**Pcyt2 – Ethanolamine-phosphate cytidylyltransferase, Mus musculus [Q922E4] (entries 1 to 154 of 308)**

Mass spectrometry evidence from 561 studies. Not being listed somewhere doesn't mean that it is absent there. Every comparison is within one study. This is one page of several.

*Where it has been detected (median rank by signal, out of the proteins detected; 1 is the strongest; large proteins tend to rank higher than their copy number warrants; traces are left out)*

* midbrain	rank 520 of 5100 (1 study)
* liver	rank 630 of 4500 (97 studies, middle half 530 to 800)
* peripheral nerve	rank 520 of 2900 (1 study)
* primary neurons	rank 980 of 9200 (1 study)
* E0771 cells	rank 820 of 6000 (1 study)
* MH22a cells	rank 850 of 6300 (1 study)
* N9 microglia	rank 900 of 6300 (1 study)
* sciatic nerve	rank 960 of 5500 (6 studies, 520 to 1700)
* thalamus	rank 1200 of 8800 (1 study)
* adipose tissue	rank 1100 of 6500 (1 study)
* naive CD4+ T cells	rank 930 of 4200 (2 studies, 820 to 1000)
* ML-1 cells	rank 1200 of 7000 (1 study)
* primary hepatocytes	rank 1000 of 4900 (2 studies, 710 to 1400)
* hepatocytes	rank 950 of 3900 (5 studies, 440 to 2800)
* muscle-tendon junction	rank 930 of 3400 (1 study)
* ventral tegmental area	rank 910 of 3200 (1 study)
* Th2 cells	rank 1500 of 7200 (2 studies, 1300 to 1700)
* small intestine	rank 1400 of 6000 (2 studies, 840 to 2000)
* kidney tubules	rank 1400 of 6100 (2 studies)
* round spermatids	rank 1400 of 6100 (2 studies, 1300 to 1500)
* hypothalamus	rank 1300 of 5000 (8 studies, middle half 1100 to 1600)
* lens fiber cells	rank 880 of 2300 (1 study)
* forebrain excitatory neurons	rank 1300 of 4700 (1 study)
* cultured hippocampal neurons	rank 1300 of 4400 (1 study)
* prefrontal cortex	rank 1400 of 5600 (4 studies, 1100 to 1700)
* activated B cells	rank 1700 of 7800 (2 studies, 1600 to 1900)
* mast cells	rank 1600 of 6600 (1 study)
* jejunum	rank 1500 of 5400 (3 studies, 1400 to 2600)
* striatum	rank 1500 of 5400 (8 studies, middle half 1100 to 1700)
* cerebral cortex	rank 1400 of 4800 (14 studies, middle half 1300 to 1800)
* diaphragm	rank 1600 of 6100 (1 study)
* brown adipose tissue	rank 1400 of 4300 (11 studies, middle half 1200 to 1500)
* intestine	rank 1600 of 6000 (4 studies, 1200 to 2100)
* spinal cord	rank 1200 of 3300 (5 studies, 720 to 1400)
* BMA3.1A7 cells	rank 1600 of 5500 (1 study)
* kidney	rank 1500 of 5200 (21 studies, middle half 1400 to 1900)
* pancreatic cancer organoids	rank 1500 of 5100 (1 study)
* brainstem	rank 1500 of 5000 (2 studies, 1500 to 1600)
* intestinal organoids	rank 1500 of 4600 (3 studies, 1500 to 1700)
* cerebellum	rank 1300 of 3600 (11 studies, middle half 1200 to 1600)
* brain	rank 1500 of 4700 (42 studies, middle half 1200 to 1800)
* activated CD4+ T cells	rank 1500 of 4600 (2 studies, 1400 to 1500)
* LM3 cells	rank 1700 of 5800 (1 study)
* cortex	rank 1400 of 4200 (3 studies, 1400 to 1600)
* iKras PDAC cells	rank 1600 of 5100 (1 study)
* spinal cord macrophages	rank 2000 of 8400 (1 study)
* cancer-associated fibroblasts	rank 1600 of 5500 (1 study)
* soleus muscle	rank 1600 of 4800 (5 studies, 1100 to 1900)
* induced regulatory T cells	rank 1400 of 3800 (1 study)
* hippocampus	rank 1500 of 4400 (39 studies, middle half 1300 to 1800)
* skeletal muscle	rank 1400 of 3600 (11 studies, middle half 1300 to 2000)
* rectus femoris muscle	rank 1200 of 2700 (1 study)
* epididymal white adipose tissue	rank 1700 of 5500 (4 studies, 1400 to 2800)
* left ventricle	rank 1600 of 4800 (5 studies, 1500 to 1700)
* Th17 cells	rank 1800 of 6000 (1 study)
* right ventricle	rank 1700 of 4900 (3 studies, 1600 to 1800)
* frontal cortex	rank 1700 of 5400 (2 studies, 1500 to 1900)
* gastrocnemius muscle	rank 1500 of 3800 (4 studies, 1400 to 2000)
* nucleus accumbens	rank 1500 of 3600 (2 studies, 1300 to 1600)
* thoracic aorta	rank 2200 of 7900 (1 study)
* activated splenocytes	rank 1800 of 5000 (1 study)
* forebrain	rank 2200 of 7600 (1 study)
* T-cell blasts	rank 1600 of 4100 (1 study)
* dentate gyrus	rank 1600 of 3800 (2 studies, 1300 to 1800)
* neural progenitor cells	rank 1700 of 4600 (2 studies, 1300 to 2200)
* cortical astrocytes	rank 2100 of 6500 (1 study)
* tenocytes	rank 2000 of 6200 (1 study)
* hippocampal neurons	rank 2200 of 7300 (2 studies, 1600 to 2800)
* corpus callosum	rank 1800 of 5100 (2 studies, 1600 to 2100)
* testis	rank 1900 of 5500 (8 studies, middle half 1800 to 2200)
* cytotoxic T cells	rank 2100 of 6600 (5 studies, 2000 to 2300)
* quadriceps muscle	rank 1400 of 3100 (3 studies, 1000 to 2000)
* dorsal root ganglion	rank 2300 of 7900 (3 studies, 1300 to 2600)
* gonadal adipose tissue	rank 2100 of 6400 (1 study)
* immortalized macrophages	rank 1800 of 4900 (1 study)
* B16 cells	rank 2000 of 5600 (1 study)
* CD8+ T cells	rank 2100 of 6600 (13 studies, middle half 1300 to 2600)
* muscle	rank 1600 of 3500 (2 studies, 1200 to 1900)
* activated T cells	rank 1300 of 2300 (1 study)
* lymph node T cells	rank 2200 of 7000 (1 study)
* heart left ventricle	rank 1800 of 4600 (4 studies, 1600 to 1900)
* type II pneumocytes	rank 1100 of 1600 (1 study)
* γδT17 cells	rank 2100 of 6100 (1 study)
* nucleus pulposus	rank 1800 of 4300 (1 study)
* visceral adipose tissue	rank 2200 of 6300 (2 studies, 1800 to 2600)
* heart	rank 1800 of 4400 (22 studies, middle half 1500 to 2100)
* colon epithelial cells	rank 2300 of 6800 (3 studies, 1800 to 3000)
* B cells	rank 2200 of 6000 (3 studies, 1900 to 2800)
* subcutaneous adipose tissue	rank 2200 of 6200 (2 studies, 1800 to 2600)
* neuroblastoma tumor	rank 2600 of 8200 (2 studies, 2100 to 3000)
* J774A.1 cells	rank 2200 of 5900 (1 study)
* cortico-hippocampal neurons	rank 1800 of 3800 (1 study)
* RAW264.7 cells	rank 2000 of 5100 (4 studies, 1100 to 2500)
* pancreatic cancer cells	rank 2400 of 7100 (1 study)
* inhibitory forebrain neurons	rank 1800 of 3800 (1 study)
* olfactory bulb	rank 1800 of 3600 (3 studies, 1700 to 2500)
* T cells	rank 2400 of 6800 (2 studies, 1700 to 3100)
* left atrium	rank 2100 of 5300 (2 studies, 1800 to 2500)
* ileum	rank 2300 of 6100 (1 study)
* blood progenitor cells	rank 2700 of 8300 (1 study)
* large intestine	rank 2500 of 7300 (1 study)
* cortical neurons	rank 2100 of 5200 (8 studies, middle half 1800 to 2400)
* reticulocytes	rank 1500 of 2500 (1 study)
* AML12 cells	rank 1900 of 4100 (3 studies, 1600 to 2700)
* pancreas	rank 2600 of 7400 (2 studies, 1700 to 3500)
* gastruloids	rank 2100 of 5000 (1 study)
* CD4+ T cells	rank 2600 of 7100 (7 studies, 1900 to 3500)
* right atrium	rank 2300 of 5500 (2 studies, 1900 to 2600)
* leukemia stem cells	rank 2400 of 6100 (2 studies, 2200 to 2600)
* thymus	rank 2700 of 7800 (3 studies, 2000 to 3000)
* Paneth cells (Mus musculus with Salmonella enterica)	rank 2100 of 4600 (1 study)
* immortalized bone marrow-derived macrophages	rank 2200 of 5100 (3 studies, 2100 to 2800)
* morula	rank 2000 of 4300 (2 studies, 2000 to 2100)
* Paneth cells	rank 2100 of 4600 (1 study)
* lung fibroblasts	rank 2600 of 7100 (1 study)
* IMG microglial cells	rank 2800 of 7700 (2 studies, 1900 to 3600)
* NSC-34 cells	rank 2500 of 6300 (1 study)
* bone marrow-derived macrophages	rank 2500 of 6200 (7 studies, 2300 to 4100)
* neural retina	rank 2500 of 6200 (2 studies, 2100 to 2800)
* C2C12 cells	rank 2400 of 6100 (2 studies, 2200 to 2700)
* natural killer cells	rank 2200 of 4600 (1 study)
* small intestine epithelium	rank 2100 of 4200 (2 studies, 1500 to 2700)
* heart infarct border zone	rank 1700 of 2900 (1 study)
* embryo head	rank 2800 of 7400 (1 study)
* colon (Mus musculus with Citrobacter rodentium)	rank 2200 of 4700 (1 study)
* glomeruli	rank 3200 of 9700 (1 study)
* cortical neurons (Mus musculus with West Nile virus)	rank 2300 of 4800 (1 study)
* Ba/F3 cells	rank 2500 of 5700 (1 study)
* retina	rank 2400 of 5400 (6 studies, 1800 to 3200)
* Hepa 1-6 cells	rank 2600 of 6100 (2 studies, 2000 to 3200)
* preosteoclasts	rank 2500 of 5600 (1 study)
* stomach	rank 3000 of 7700 (3 studies, 2800 to 3400)
* ovary	rank 2900 of 6900 (2 studies, 1700 to 4100)
* gastric epithelial cells	rank 2300 of 4400 (1 study)
* colon	rank 2700 of 6100 (6 studies, 1800 to 4000)
* podocytes	rank 3000 of 7400 (1 study)
* spleen	rank 2800 of 6600 (11 studies, middle half 2500 to 3500)
* pancreatic epithelial cells	rank 2600 of 5400 (1 study)
* microglia	rank 3000 of 7200 (4 studies, 1900 to 4200)
* tendon	rank 2100 of 3600 (1 study)
* small cell lung cancer cells	rank 2700 of 5700 (1 study)
* MutuDC cells	rank 2800 of 6400 (1 study)
* glomerulus	rank 3000 of 7200 (2 studies, 2100 to 3900)
* hippocampal CA pyramidal cell layer	rank 2200 of 3800 (1 study)
* lung	rank 2900 of 6500 (12 studies, middle half 2100 to 3100)
* blastocyst	rank 2600 of 5200 (2 studies, 2300 to 2800)
* proximal colon	rank 2700 of 5900 (1 study)
* distal colon	rank 2800 of 6000 (1 study)
* naive CD8+ T cells	rank 2500 of 4700 (2 studies, 1800 to 3100)
* spinal cord neural stem cells	rank 2700 of 5400 (1 study)
* bone marrow	rank 3200 of 7600 (2 studies, 2500 to 3800)
* MIN6 cells	rank 3300 of 8300 (1 study)
* aorta	rank 2400 of 4400 (3 studies, 1500 to 2700)
* BV-2 cells	rank 2900 of 6200 (3 studies, 2800 to 3800)